== Proteins co-purifying with GFP-GABARAP from human MCF-7 breast cancer cells, compared with a GFP control ==

GABARAP belongs to the ATG8 family of ubiquitin-like proteins. These are attached to lipid on growing autophagosome membranes, where they bind cargo receptors and autophagy factors through LC3-interacting region (LIR) motifs. MCF-7 cells were given doxycycline to induce GFP-tagged GABARAP, and the fusion protein was pulled down with anti-GFP beads. The comparison is with cells expressing a GFP-3xFLAG tag alone, processed the same way. The study asked whether centriolar satellite proteins such as PCM1 and CEP131 are selected for autophagic turnover.

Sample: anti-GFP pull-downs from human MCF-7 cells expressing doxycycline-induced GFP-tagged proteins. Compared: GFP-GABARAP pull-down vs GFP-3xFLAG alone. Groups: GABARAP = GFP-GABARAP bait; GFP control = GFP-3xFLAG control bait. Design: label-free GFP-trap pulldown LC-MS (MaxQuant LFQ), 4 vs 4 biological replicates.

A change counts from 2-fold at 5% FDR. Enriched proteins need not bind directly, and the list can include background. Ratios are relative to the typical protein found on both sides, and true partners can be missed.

Of 170 proteins tested, 84 were enriched.

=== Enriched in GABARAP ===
- RPL6 Large ribosomal subunit protein eL6: 13x, 4/4 agree
- RPL8 Large ribosomal subunit protein uL2: 12x, 4/4 agree
- NCL Nucleolin: 7.2x, 4/4 agree
- UBB Ubiquitin-60S ribosomal protein L40: 6.8x, 4/4 agree
- ACTG1/ACTB Actin, cytoplasmic 2: 6.8x, 4/4 agree
- SERBP1 SERPINE1 mRNA-binding protein 1: 4.3x, 4/4 agree
- DHX9 ATP-dependent RNA helicase A: 3.6x, 4/4 agree
- PRPF8 Pre-mRNA-processing-splicing factor 8: 3.4x, 4/4 agree
- SF3B1 Splicing factor 3B subunit 1: 2.8x, 4/4 agree
- NPM1 Nucleophosmin: 2.5x, 4/4 agree
- H3-3A/H3-4/H3-5 Histone H3.3: 2.4x, 4/4 agree
- RPS6 Small ribosomal subunit protein eS6: 2.4x, 4/4 agree
- H4C1 Histone H4: 2.1x, 4/4 agree
- H1-2/H1-3 Histone H1.2: 2x, 4/4 agree

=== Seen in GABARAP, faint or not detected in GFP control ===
- SQSTM1 Sequestosome-1: 4/4 replicates
- GABARAPL2 Gamma-aminobutyric acid receptor-associated protein-like 2: 4/4 replicates
- ATG7 Ubiquitin-like modifier-activating enzyme ATG7: 4/4 replicates
- NIPSNAP1 Protein NipSnap homolog 1: 4/4 replicates
- KBTBD7 Kelch repeat and BTB domain-containing protein 7: 4/4 replicates
- RABGAP1 Rab GTPase-activating protein 1: 4/4 replicates
- KEAP1 Kelch-like ECH-associated protein 1: 4/4 replicates
- CEP131 Centrosomal protein of 131 kDa: 4/4 replicates
- ATG3 Ubiquitin-like-conjugating enzyme ATG3: 4/4 replicates
- RPL15 Large ribosomal subunit protein eL15: 4/4 replicates
- FNIP1 Folliculin-interacting protein 1: 4/4 replicates
- ATG4B Cysteine protease ATG4B: 4/4 replicates
- SFPQ Splicing factor, proline- and glutamine-rich: 4/4 replicates
- PCM1 Pericentriolar material 1 protein: 4/4 replicates
- NIPSNAP2 Protein NipSnap homolog 2: 4/4 replicates
- HADHA Trifunctional enzyme subunit alpha, mitochondrial: 4/4 replicates
- RPL31 Large ribosomal subunit protein eL31: 4/4 replicates
- RPL26 Large ribosomal subunit protein uL24: 4/4 replicates
- RPL7A Large ribosomal subunit protein eL8: 4/4 replicates
- RPL28 Large ribosomal subunit protein eL28: 4/4 replicates
- FLCN Folliculin: 4/4 replicates
- RPL7 Large ribosomal subunit protein uL30: 4/4 replicates
- RPL12 Large ribosomal subunit protein uL11: 4/4 replicates
- RPL10A Large ribosomal subunit protein uL1: 4/4 replicates
- RPL27 Large ribosomal subunit protein eL27: 4/4 replicates
- HADHB Trifunctional enzyme subunit beta, mitochondrial: 4/4 replicates
- RPL18 Large ribosomal subunit protein eL18: 4/4 replicates
- RPL3 Large ribosomal subunit protein uL3: 4/4 replicates
- RPL23 Large ribosomal subunit protein uL14: 4/4 replicates
- KBTBD6 Kelch repeat and BTB domain-containing protein 6: 4/4 replicates
- RPL32 Large ribosomal subunit protein eL32: 4/4 replicates
- FTSJ3 pre-rRNA 2'-O-ribose RNA methyltransferase FTSJ3: 4/4 replicates
- RPL10 Ribosomal protein L10: 4/4 replicates
- RPL17 Large ribosomal subunit protein uL22: 4/4 replicates
- RPS26/RPS26P11 Small ribosomal subunit protein eS26: 4/4 replicates
- RPL37A Large ribosomal subunit protein eL43: 4/4 replicates
- RPL13A Large ribosomal subunit protein uL13: 4/4 replicates
- TEX264 Testis-expressed protein 264: 4/4 replicates
- PRDX4 Peroxiredoxin-4: 4/4 replicates
- NONO Non-POU domain-containing octamer-binding protein: 4/4 replicates
- RPL11 Large ribosomal subunit protein uL5: 4/4 replicates
- EPPK1 Epiplakin: 4/4 replicates
- DDX21 Nucleolar RNA helicase 2: 4/4 replicates
- LRPPRC Leucine-rich PPR motif-containing protein, mitochondrial: 4/4 replicates
- RPL19 Large ribosomal subunit protein eL19: 4/4 replicates
- RPL27A Large ribosomal subunit protein uL15: 4/4 replicates
- RPLP0 Large ribosomal subunit protein uL10: 4/4 replicates
- RPL24 Large ribosomal subunit protein eL24: 4/4 replicates
- RPL36AL Ribosomal protein eL42-like: 4/4 replicates
- MYO1B Unconventional myosin-Ib: 4/4 replicates
- RPS5 Small ribosomal subunit protein uS7: 4/4 replicates
- RPL21 Large ribosomal subunit protein eL21: 4/4 replicates
- TECR Very-long-chain enoyl-CoA reductase: 4/4 replicates
- RPL18A Large ribosomal subunit protein eL20: 4/4 replicates
- AGR2 Anterior gradient protein 2 homolog: 4/4 replicates
- HACD3 Very-long-chain (3R)-3-hydroxyacyl-CoA dehydratase 3: 4/4 replicates
- WDR11 WD repeat-containing protein 11: 4/4 replicates
- MYO1C Unconventional myosin-Ic: 4/4 replicates
- RPS25 Small ribosomal subunit protein eS25: 4/4 replicates
- AKAP11 A-kinase anchor protein 11: 4/4 replicates
- RSL1D1 Ribosomal L1 domain-containing protein 1: 4/4 replicates
- RPL34 Large ribosomal subunit protein eL34: 4/4 replicates
- MFAP1 Microfibrillar-associated protein 1: 4/4 replicates
- CARMIL1 F-actin-uncapping protein LRRC16A: 4/4 replicates
- SF3B2 Splicing factor 3B subunit 2: 4/4 replicates
- CTNND1 Catenin delta-1: 4/4 replicates
- PRKAR1A cAMP-dependent protein kinase type I-alpha regulatory subunit: 4/4 replicates
- CCPG1 Cell cycle progression protein 1: 4/4 replicates
- GTPBP4 GTP-binding protein 4: 4/4 replicates
- WDFY3 WD repeat and FYVE domain-containing protein 3: 4/4 replicates

The proteins found only with the bait include the cargo receptor SQSTM1 (p62), the lipidation enzymes ATG7 and ATG3, and the protease ATG4B. They also include the centriolar satellite protein CEP131, RABGAP1, and the kelch proteins KBTBD6 and KBTBD7, which are known GABARAP binders. Several ribosomal proteins, nucleolin and histones are about 2- to 13-fold higher but were also detected with GFP alone. They are more likely abundant background carried down with the bait than specific partners.